## Xenopus tropicalis NADH dehydrogenase [ubiquinone] 1 alpha subcomplex subunit 11 (ndufa11)

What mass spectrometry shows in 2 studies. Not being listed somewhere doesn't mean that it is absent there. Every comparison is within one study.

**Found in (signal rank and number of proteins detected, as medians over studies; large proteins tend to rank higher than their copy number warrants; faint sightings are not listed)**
* embryo [rank 830 of 1900 (1 study)]
* back skin [rank 1400 of 2100 (1 study)]
* toe tip [rank 1500 of 2300 (1 study)]